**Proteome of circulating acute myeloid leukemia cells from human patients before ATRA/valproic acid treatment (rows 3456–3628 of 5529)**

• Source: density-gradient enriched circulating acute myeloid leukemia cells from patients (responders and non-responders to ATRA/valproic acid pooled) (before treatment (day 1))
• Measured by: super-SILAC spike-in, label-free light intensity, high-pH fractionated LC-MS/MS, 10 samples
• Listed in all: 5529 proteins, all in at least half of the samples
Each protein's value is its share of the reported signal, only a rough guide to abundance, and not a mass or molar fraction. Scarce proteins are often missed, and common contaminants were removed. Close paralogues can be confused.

| rank | gene name | protein name | abundance (ppm) | detected in |
| --- | --- | --- | --- | --- |
| 3456 | SRCAP | Helicase SRCAP | 8.9 | 10/10 |
| 3457 | UBE2B/UBE2A | Ubiquitin-conjugating enzyme E2 B | 8.9 | 10/10 |
| 3458 | PPP2R5C | Serine/threonine-protein phosphatase 2A 56 kDa regulatory subunit gamma isoform | 8.9 | 10/10 |
| 3459 | CST3 | Cystatin-C | 8.9 | 9/10 |
| 3460 | POU2F1/POU2F3 | POU domain, class 2, transcription factor 1 | 8.9 | 10/10 |
| 3461 | EZH2 | Histone-lysine N-methyltransferase EZH2 | 8.9 | 10/10 |
| 3462 | REL | Proto-oncogene c-Rel | 8.9 | 9/10 |
| 3463 | HTT | Huntingtin | 8.9 | 10/10 |
| 3464 | DHX29 | ATP-dependent RNA helicase DHX29 | 8.9 | 10/10 |
| 3465 | RAB24 | Ras-related protein Rab-24 | 8.9 | 10/10 |
| 3466 | FPR1 | fMet-Leu-Phe receptor | 8.9 | 6/10 |
| 3467 | TNFAIP2 | Tumor necrosis factor alpha-induced protein 2 | 8.9 | 10/10 |
| 3468 | CTDSPL2 | CTD small phosphatase-like protein 2 | 8.9 | 10/10 |
| 3469 | TMEM209 | Transmembrane protein 209 | 8.8 | 10/10 |
| 3470 | VWF | von Willebrand factor | 8.8 | 10/10 |
| 3471 | DHX34 | Probable ATP-dependent RNA helicase DHX34 | 8.8 | 6/10 |
| 3472 | TRAM1 | Translocating chain-associated membrane protein 1 | 8.8 | 10/10 |
| 3473 | CFP | Properdin | 8.8 | 8/10 |
| 3474 | RNF114 | E3 ubiquitin-protein ligase RNF114 | 8.8 | 10/10 |
| 3475 | ANAPC7 | Anaphase-promoting complex subunit 7 | 8.8 | 10/10 |
| 3476 | ADAM17 | Disintegrin and metalloproteinase domain-containing protein 17 | 8.8 | 8/10 |
| 3477 | MRPL14 | Large ribosomal subunit protein uL14m | 8.8 | 10/10 |
| 3478 | EFL1 | Elongation factor-like GTPase 1 | 8.8 | 10/10 |
| 3479 | GUK1 | Guanylate kinase | 8.7 | 9/10 |
| 3480 | GCLM | Glutamate--cysteine ligase regulatory subunit | 8.7 | 10/10 |
| 3481 | PIGBOS1 | Protein PIGBOS1 | 8.7 | 9/10 |
| 3482 | SCML2 | Sex comb on midleg-like protein 2 | 8.7 | 8/10 |
| 3483 | IRAK3 | Interleukin-1 receptor-associated kinase 3 | 8.7 | 10/10 |
| 3484 | ABT1 | Activator of basal transcription 1 | 8.7 | 10/10 |
| 3485 | ACAD8 | Isobutyryl-CoA dehydrogenase, mitochondrial | 8.7 | 8/10 |
| 3486 | STK11IP | Serine/threonine-protein kinase 11-interacting protein | 8.7 | 9/10 |
| 3487 | PTMS | Parathymosin | 8.7 | 10/10 |
| 3488 | CACTIN | Splicing factor Cactin | 8.6 | 9/10 |
| 3489 | VPS4A | Vacuolar protein sorting-associated protein 4A | 8.6 | 10/10 |
| 3490 | THAP11 | THAP domain-containing protein 11 | 8.6 | 10/10 |
| 3491 | AGL | Glycogen debranching enzyme | 8.6 | 10/10 |
| 3492 | BAG2 | BAG family molecular chaperone regulator 2 | 8.6 | 10/10 |
| 3493 | AGPAT2 | 1-acyl-sn-glycerol-3-phosphate acyltransferase beta | 8.6 | 10/10 |
| 3494 | RBM6 | RNA-binding protein 6 | 8.6 | 10/10 |
| 3495 | DNAJC2 | DnaJ homolog subfamily C member 2 | 8.6 | 10/10 |
| 3496 | TRAPPC4 | Trafficking protein particle complex subunit 4 | 8.6 | 9/10 |
| 3497 | DDX49 | Probable ATP-dependent RNA helicase DDX49 | 8.6 | 10/10 |
| 3498 | TMX2 | Thioredoxin-related transmembrane protein 2 | 8.6 | 10/10 |
| 3499 | NPC1 | NPC intracellular cholesterol transporter 1 | 8.6 | 10/10 |
| 3500 | GNPAT | Dihydroxyacetone phosphate acyltransferase | 8.6 | 10/10 |
| 3501 | DNAJC19 | Mitochondrial import inner membrane translocase subunit TIM14 | 8.5 | 9/10 |
| 3502 | JUND | Transcription factor JunD | 8.5 | 10/10 |
| 3503 | NEK7 | Serine/threonine-protein kinase Nek7 | 8.5 | 10/10 |
| 3504 | GOLIM4 | Golgi integral membrane protein 4 | 8.5 | 10/10 |
| 3505 | BRD2 | Bromodomain-containing protein 2 | 8.5 | 10/10 |
| 3506 | BCAP29 | B-cell receptor-associated protein 29 | 8.5 | 10/10 |
| 3507 | BLOC1S3 | Biogenesis of lysosome-related organelles complex 1 subunit 3 | 8.5 | 10/10 |
| 3508 | GBP2 | Guanylate-binding protein 2 | 8.5 | 7/10 |
| 3509 | ORC3 | Origin recognition complex subunit 3 | 8.5 | 10/10 |
| 3510 | NMD3 | 60S ribosomal export protein NMD3 | 8.5 | 10/10 |
| 3511 | EP400 | E1A-binding protein p400 | 8.5 | 10/10 |
| 3512 | CIAO2B | Cytosolic iron-sulfur assembly component 2B | 8.5 | 10/10 |
| 3513 | DUSP3 | Dual specificity protein phosphatase 3 | 8.5 | 8/10 |
| 3514 | ELOA | Elongin-A | 8.4 | 10/10 |
| 3515 | IRF5 | Interferon regulatory factor 5 | 8.4 | 10/10 |
| 3516 | GZMM | Granzyme M | 8.4 | 10/10 |
| 3517 | DCAF8 | DDB1- and CUL4-associated factor 8 | 8.4 | 10/10 |
| 3518 | ASMTL | Probable bifunctional dTTP/UTP pyrophosphatase/methyltransferase protein | 8.4 | 9/10 |
| 3519 | PCNT | Pericentrin | 8.4 | 10/10 |
| 3520 | NRF1 | Nuclear respiratory factor 1 | 8.4 | 10/10 |
| 3521 | TLE3 | Transducin-like enhancer protein 3 | 8.4 | 10/10 |
| 3522 | ASCC2 | Activating signal cointegrator 1 complex subunit 2 | 8.4 | 9/10 |
| 3523 | GRAMD4 | GRAM domain-containing protein 4 | 8.4 | 10/10 |
| 3524 | GMPPB | Mannose-1-phosphate guanylyltransferase catalytic subunit beta | 8.3 | 10/10 |
| 3525 | ENY2 | Transcription and mRNA export factor ENY2 | 8.3 | 10/10 |
| 3526 | POLB | DNA polymerase beta | 8.3 | 10/10 |
| 3527 | TM7SF3 | Transmembrane 7 superfamily member 3 | 8.3 | 9/10 |
| 3528 | TXLNA | Alpha-taxilin | 8.3 | 10/10 |
| 3529 | SMAD3 | Mothers against decapentaplegic homolog 3 | 8.3 | 10/10 |
| 3530 | RETREG2 | Reticulophagy regulator 2 | 8.3 | 9/10 |
| 3531 | RSBN1 | Lysine-specific demethylase 9 | 8.3 | 9/10 |
| 3532 | GK/GK3 | Glycerol kinase | 8.2 | 10/10 |
| 3533 | YTHDF2 | YTH domain-containing family protein 2 | 8.2 | 10/10 |
| 3534 | ATL2 | Atlastin-2 | 8.2 | 10/10 |
| 3535 | ACY1 | Aminoacylase-1 | 8.2 | 10/10 |
| 3536 | CDC23 | Cell division cycle protein 23 homolog | 8.2 | 10/10 |
| 3537 | ZC3H13 | Zinc finger CCCH domain-containing protein 13 | 8.2 | 10/10 |
| 3538 | POLR3A | DNA-directed RNA polymerase III subunit RPC1 | 8.2 | 10/10 |
| 3539 | PTPMT1 | Phosphatidylglycerophosphatase and protein-tyrosine phosphatase 1 | 8.2 | 10/10 |
| 3540 | VPS41 | Vacuolar protein sorting-associated protein 41 homolog | 8.2 | 9/10 |
| 3541 | RRP15 | RRP15-like protein | 8.2 | 10/10 |
| 3542 | TAF6 | Transcription initiation factor TFIID subunit 6 | 8.2 | 10/10 |
| 3543 | SNRNP27 | U4/U6.U5 small nuclear ribonucleoprotein 27 kDa protein | 8.2 | 10/10 |
| 3544 | PHF14 | PHD finger protein 14 | 8.1 | 10/10 |
| 3545 | FBLL1 | RNA 2'-O-methyltransferase FBLL1 | 8.1 | 7/10 |
| 3546 | DENND3 | DENN domain-containing protein 3 | 8.1 | 9/10 |
| 3547 | NCAPG | Condensin complex subunit 3 | 8.1 | 10/10 |
| 3548 | MED12 | Mediator of RNA polymerase II transcription subunit 12 | 8.1 | 9/10 |
| 3549 | VPS13A | Intermembrane lipid transfer protein VPS13A | 8.1 | 8/10 |
| 3550 | TRMT61B | tRNA (adenine(58)-N(1))-methyltransferase, mitochondrial | 8.1 | 9/10 |
| 3551 | PPM1A | Protein phosphatase 1A | 8.1 | 10/10 |
| 3552 | POLR2L | DNA-directed RNA polymerases I, II, and III subunit RPABC5 | 8.1 | 10/10 |
| 3553 | COMMD10 | COMM domain-containing protein 10 | 8.1 | 10/10 |
| 3554 | MSH3 | DNA mismatch repair protein Msh3 | 8.1 | 10/10 |
| 3555 | RUNX2 | Runt-related transcription factor 2 | 8.1 | 10/10 |
| 3556 | IFITM1/IFITM2/IFITM3 | Interferon-induced transmembrane protein 1 | 8.1 | 10/10 |
| 3557 | PMM2 | Phosphomannomutase 2 | 8 | 10/10 |
| 3558 | GIT1 | ARF GTPase-activating protein GIT1 | 8 | 10/10 |
| 3559 | NENF | Neudesin | 8 | 10/10 |
| 3560 | CMSS1 | Protein CMSS1 | 8 | 10/10 |
| 3561 | VPS51 | Vacuolar protein sorting-associated protein 51 homolog | 8 | 10/10 |
| 3562 | SMARCD1 | SWI/SNF-related matrix-associated actin-dependent regulator of chromatin subfamily D member 1 | 8 | 10/10 |
| 3563 | PARVB | Beta-parvin | 8 | 9/10 |
| 3564 | HBS1L | HBS1-like protein | 8 | 10/10 |
| 3565 | DHRS7B | Dehydrogenase/reductase SDR family member 7B | 8 | 10/10 |
| 3566 | HCCS | Holocytochrome c-type synthase | 7.9 | 10/10 |
| 3567 | TMEM63A | Mechanosensitive cation channel TMEM63A | 7.9 | 10/10 |
| 3568 | WASHC3 | WASH complex subunit 3 | 7.9 | 10/10 |
| 3569 | SYVN1 | E3 ubiquitin-protein ligase synoviolin | 7.9 | 8/10 |
| 3570 | COIL | Coilin | 7.9 | 10/10 |
| 3571 | MIDEAS | Mitotic deacetylase-associated SANT domain protein | 7.9 | 10/10 |
| 3572 | ABR | Active breakpoint cluster region-related protein | 7.9 | 10/10 |
| 3573 | RAB39A | Ras-related protein Rab-39A | 7.9 | 7/10 |
| 3574 | PI4K2A | Phosphatidylinositol 4-kinase type 2-alpha | 7.9 | 8/10 |
| 3575 | CCDC9 | Coiled-coil domain-containing protein 9 | 7.9 | 10/10 |
| 3576 | FCGR1A | High affinity immunoglobulin gamma Fc receptor I | 7.9 | 10/10 |
| 3577 | CD2AP | CD2-associated protein | 7.8 | 10/10 |
| 3578 | GGA3 | ADP-ribosylation factor-binding protein GGA3 | 7.8 | 10/10 |
| 3579 | TAF5L | TAF5-like RNA polymerase II p300/CBP-associated factor-associated factor 65 kDa subunit 5L | 7.8 | 10/10 |
| 3580 | LANCL2 | LanC-like protein 2 | 7.8 | 10/10 |
| 3581 | OMA1 | Metalloendopeptidase OMA1, mitochondrial | 7.8 | 7/10 |
| 3582 | BRD7 | Bromodomain-containing protein 7 | 7.8 | 10/10 |
| 3583 | MOB3A | MOB kinase activator 3A | 7.8 | 10/10 |
| 3584 | B3GAT3 | Galactosylgalactosylxylosylprotein 3-beta-glucuronosyltransferase 3 | 7.8 | 10/10 |
| 3585 | NSL1 | Kinetochore-associated protein NSL1 homolog | 7.8 | 10/10 |
| 3586 | CCDC86 | Coiled-coil domain-containing protein 86 | 7.8 | 10/10 |
| 3587 | PIP4P2 | Type 2 phosphatidylinositol 4,5-bisphosphate 4-phosphatase | 7.7 | 8/10 |
| 3588 | PIAS1 | E3 SUMO-protein ligase PIAS1 | 7.7 | 10/10 |
| 3589 | SS18 | Protein SSXT | 7.7 | 10/10 |
| 3590 | KNTC1 | Kinetochore-associated protein 1 | 7.7 | 10/10 |
| 3591 | CDYL | Chromodomain Y-like protein | 7.7 | 9/10 |
| 3592 | CRELD2 | Protein disulfide isomerase CRELD2 | 7.7 | 10/10 |
| 3593 | HERC4 | Probable E3 ubiquitin-protein ligase HERC4 | 7.7 | 10/10 |
| 3594 | EARS2 | Nondiscriminating glutamyl-tRNA synthetase EARS2, mitochondrial | 7.7 | 10/10 |
| 3595 | USP28 | Ubiquitin carboxyl-terminal hydrolase 28 | 7.7 | 8/10 |
| 3596 | SP4 | Transcription factor Sp4 | 7.7 | 9/10 |
| 3597 | EEF1AKMT4/EEF1AKMT4-ECE2 | EEF1A lysine methyltransferase 4 | 7.7 | 9/10 |
| 3598 | ANKRD13A | Ankyrin repeat domain-containing protein 13A | 7.7 | 8/10 |
| 3599 | DBN1 | Drebrin | 7.6 | 10/10 |
| 3600 | RNASE4 | Ribonuclease 4 | 7.6 | 7/10 |
| 3601 | SPOUT1 | 28S rRNA (uridine-N(3))-methyltransferase | 7.6 | 10/10 |
| 3602 | CPQ | Carboxypeptidase Q | 7.6 | 9/10 |
| 3603 | TACC3 | Transforming acidic coiled-coil-containing protein 3 | 7.6 | 10/10 |
| 3604 | HDAC6 | Protein deacetylase HDAC6 | 7.6 | 10/10 |
| 3605 | LZIC | Protein LZIC | 7.6 | 10/10 |
| 3606 | SFXN4 | Sideroflexin-4 | 7.6 | 10/10 |
| 3607 | NDUFAF3 | NADH dehydrogenase [ubiquinone] 1 alpha subcomplex assembly factor 3 | 7.6 | 9/10 |
| 3608 | ASAP1 | Arf-GAP with SH3 domain, ANK repeat and PH domain-containing protein 1 | 7.6 | 10/10 |
| 3609 | CD82 | CD82 antigen | 7.6 | 9/10 |
| 3610 | ZNF830 | Zinc finger protein 830 | 7.6 | 10/10 |
| 3611 | TIMM29 | Mitochondrial import inner membrane translocase subunit Tim29 | 7.6 | 10/10 |
| 3612 | DGUOK | Deoxyguanosine kinase, mitochondrial | 7.6 | 7/10 |
| 3613 | CD58 | Lymphocyte function-associated antigen 3 | 7.6 | 10/10 |
| 3614 | STRN3 | Striatin-3 | 7.5 | 9/10 |
| 3615 | MTARC1 | Mitochondrial amidoxime-reducing component 1 | 7.5 | 6/10 |
| 3616 | MGAT2 | Alpha-1,6-mannosyl-glycoprotein 2-beta-N-acetylglucosaminyltransferase | 7.5 | 10/10 |
| 3617 | ALDH1L1 | Cytosolic 10-formyltetrahydrofolate dehydrogenase | 7.5 | 8/10 |
| 3618 | NUDT16L1 | Tudor-interacting repair regulator protein | 7.5 | 10/10 |
| 3619 | UTP25 | U3 small nucleolar RNA-associated protein 25 homolog | 7.5 | 10/10 |
| 3620 | COMMD7 | COMM domain-containing protein 7 | 7.5 | 10/10 |
| 3621 | TRAPPC8 | Trafficking protein particle complex subunit 8 | 7.5 | 10/10 |
| 3622 | DOP1B | Protein DOP1B | 7.5 | 9/10 |
| 3623 | GMPR2 | GMP reductase 2 | 7.5 | 10/10 |
| 3624 | TLR8 | Toll-like receptor 8 | 7.5 | 6/10 |
| 3625 | GTF2E1 | General transcription factor IIE subunit 1 | 7.5 | 10/10 |
| 3626 | EXOC2 | Exocyst complex component 2 | 7.5 | 10/10 |
| 3627 | SEC24B | Protein transport protein Sec24B | 7.4 | 10/10 |
| 3628 | ADISSP | Adipose-secreted signaling protein | 7.4 | 10/10 |